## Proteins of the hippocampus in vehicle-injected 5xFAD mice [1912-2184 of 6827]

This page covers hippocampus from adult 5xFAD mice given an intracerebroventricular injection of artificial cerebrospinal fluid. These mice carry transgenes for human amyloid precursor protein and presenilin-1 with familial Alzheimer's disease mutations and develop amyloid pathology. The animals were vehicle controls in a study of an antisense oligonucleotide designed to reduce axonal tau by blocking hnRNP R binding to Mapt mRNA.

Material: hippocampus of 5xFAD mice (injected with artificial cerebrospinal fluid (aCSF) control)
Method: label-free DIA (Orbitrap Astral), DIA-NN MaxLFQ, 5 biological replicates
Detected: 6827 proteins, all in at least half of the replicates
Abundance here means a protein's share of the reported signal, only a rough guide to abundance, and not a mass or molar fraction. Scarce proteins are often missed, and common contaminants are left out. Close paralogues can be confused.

gene	abundance (ppm)	detected_in
Fat1	55	5/5
Ptprn2	55	5/5
Hmgb2	55	5/5
Pam16	55	5/5
Dhrs7	55	5/5
Hsdl2	55	5/5
Jagn1	55	5/5
Kyat1	55	5/5
Prpsap2	55	5/5
Ccz1	55	5/5
Col4a5	55	4/5
Tmem43	55	5/5
Ghitm	55	5/5
Stxbp3	55	5/5
Cdc26	55	5/5
Snf8	55	5/5
Nhlrc2	55	5/5
Coq4	55	5/5
Scyl2	54	5/5
Sat2	54	5/5
Cdc37	54	5/5
Gns	54	5/5
Coq3	54	5/5
Prune1	54	5/5
Tmem30a	54	5/5
Lamp5	54	5/5
Cul4a	54	5/5
Cadps2	54	5/5
Psmf1	54	5/5
Pnpla8	54	5/5
Exoc5	54	5/5
Vac14	54	5/5
Ppih	54	5/5
Tpp2	54	5/5
Ltf	54	5/5
Mef2d	54	5/5
Akap7	54	5/5
Plgrkt	54	5/5
Ech1	54	5/5
Agap2	54	5/5
Lyplal1	54	5/5
Heatr5b	53	5/5
Slc2a13	53	5/5
Elmo1	53	5/5
Ldah	53	5/5
Mtor	53	5/5
Anxa7	53	5/5
Brk1	53	5/5
Nckipsd	53	5/5
Cstf2	53	5/5
Edc4	53	5/5
Amt	53	5/5
Lzic	53	5/5
Prrc2c	53	5/5
F8a1	53	5/5
Arcn1	53	5/5
Cbs	53	5/5
Kyat3	53	5/5
Man2b1	53	5/5
Synrg	53	5/5
Rangap1	52	5/5
Rab27b	52	5/5
Setdb1	52	5/5
Spast	52	5/5
Ctsh	52	5/5
Tardbp	52	5/5
Naaa	52	5/5
Nptxr	52	5/5
Cct5	52	5/5
Vps50	52	5/5
Scg3	52	5/5
Tpbg	52	5/5
Fads6	52	5/5
Dnajc5	52	5/5
Pi4k2a	52	5/5
Tmed5	52	5/5
Igtp	52	5/5
Rasal1	52	5/5
Acy1	52	5/5
Ilf2	52	5/5
Pycard	52	5/5
Chmp7	52	5/5
Dgkb	52	5/5
Cnot10	51	5/5
Rpe	51	5/5
Mogs	51	5/5
Exoc2	51	5/5
Cryzl1	51	5/5
Arl2bp	51	5/5
Nup205	51	5/5
Lyrm4	51	5/5
Gng5	51	5/5
Aplp1	51	5/5
Lipa	51	5/5
Setd7	51	5/5
Fbxl16	51	5/5
Cdk18	51	5/5
Ldlr	51	5/5
Rer1	51	5/5
Mrpl10	50	5/5
Dglucy	50	5/5
Tbc1d10b	50	5/5
Usp8	50	5/5
Calu	50	5/5
Samhd1	50	5/5
Gba1	50	5/5
Sec62	50	5/5
Ube2z	50	5/5
Pacsin1	50	5/5
Itga6	50	5/5
Tfg	50	5/5
Ddx6	50	5/5
Hm13	50	5/5
Letmd1	50	5/5
Sf1	50	5/5
Xpot	50	5/5
Fsd1l	50	5/5
Grpel1	50	5/5
Itm2c	50	5/5
Galk1	50	5/5
Ufc1	50	5/5
Rtcb	50	5/5
Mtnd4	50	5/5
Sord	50	5/5
Amdhd2	50	5/5
Gbp6	50	5/5
Vcp	50	5/5
Itih3	50	5/5
Twf1	50	5/5
Q8C3W1	50	5/5
Gspt1	50	5/5
Reep1	50	5/5
Gabbr2	50	5/5
Ubqln4	50	5/5
Lrrc4b	50	5/5
Kif2a	49	5/5
Chpt1	49	5/5
Pmpca	49	5/5
Gphn	49	5/5
Ano8	49	5/5
Galns	49	5/5
Igkc	49	5/5
Chchd2	49	5/5
Ctsc	49	5/5
Ppm1f	49	5/5
Rap2c	49	5/5
Lactb2	49	5/5
Hspb1	49	5/5
Dctn6	49	5/5
Slc25a13	49	5/5
Arfip1	49	5/5
Fdx2	49	5/5
Atp5mg	49	5/5
Mras	49	5/5
Ppp1r14a	49	5/5
Vcam1	49	5/5
Ttc39c	49	5/5
Sts	49	5/5
Sorl1	49	5/5
Atpaf1	49	5/5
Ank2	49	5/5
Spryd4	49	5/5
Ube4b	49	5/5
Tmod1	49	5/5
Mfn1	49	5/5
Itfg1	48	5/5
Lamp2	48	5/5
Lgmn	48	5/5
Atl3	48	5/5
Adck1	48	5/5
Irf2bpl	48	5/5
Gpt2	48	5/5
Slc6a7	48	5/5
Fbxl20	48	5/5
Oxsm	48	5/5
Myo1d	48	5/5
Slc17a6	48	5/5
Chst3	48	5/5
Acss1	48	5/5
Ap1s1	48	5/5
Amigo1	48	5/5
Pltp	48	5/5
Hapln1	48	5/5
Elmod1	48	5/5
Lpcat4	47	5/5
Ric8a	47	5/5
Tnpo1	47	5/5
Rgs14	47	5/5
Coq6	47	5/5
Psmb9	47	5/5
Cab39l	47	5/5
Bcar1	47	5/5
Osbpl2	47	5/5
Gpalpp1	47	5/5
Shpk	47	5/5
Fbxl18	47	5/5
Lrrc47	47	5/5
Nebl	47	5/5
Farp1	47	5/5
Fn3krp	47	5/5
Ca4	47	5/5
Eml2	47	5/5
Dnajc7	47	5/5
Syt12	47	5/5
Rcc1	47	5/5
Nisch	47	5/5
Rplp0	47	5/5
Tkfc	47	5/5
Hycc2	47	5/5
Trmt112	47	5/5
Gla	47	5/5
Slc4a10	46	5/5
Trh	46	5/5
Plin4	46	5/5
Gca	46	5/5
Sec11a	46	5/5
Rbbp4	46	5/5
Fmnl2	46	5/5
Surf4	46	5/5
Cpped1	46	5/5
Spon1	46	5/5
Abcb7	46	5/5
Mipep	46	5/5
Golph3	46	5/5
Cdkn1b	46	5/5
Fam114a2	46	5/5
Tspan9	46	5/5
Ptgs1	46	5/5
Slc25a33	46	5/5
Pmm2	46	5/5
Slc12a9	46	5/5
Psme3	46	5/5
Nme3	46	5/5
Mmab	46	5/5
Svop	46	5/5
Pdpn	46	5/5
Slc14a1	46	5/5
Vps36	46	5/5
Miga2	45	5/5
Tfam	45	5/5
Hid1	45	5/5
Camlg	45	5/5
Dusp3	45	5/5
Ppt1	45	5/5
Thoc3	45	5/5
Adrm1	45	5/5
Pgm2	45	5/5
Atl2	45	5/5
Cryzl2	45	5/5
Ppif	45	5/5
Ptprj	45	5/5
Slc23a2	45	5/5
Gclc	45	5/5
Cd38	45	5/5
Inf2	45	5/5
Mthfd1l	45	5/5
Cr1l	45	5/5
Trappc4	45	5/5
Tmsb15b1	45	5/5
Glg1	45	5/5
Tns1	45	5/5
Cdh13	44	5/5
Trim28	44	5/5
GOLGA7B	44	5/5
Nrxn1	44	5/5
Taco1	44	5/5
Gde1	44	5/5
Mff	44	5/5
Cnpy3	44	5/5
Sh3kbp1	44	5/5
Enpp2	44	5/5
Tpmt	44	5/5
Git1	44	5/5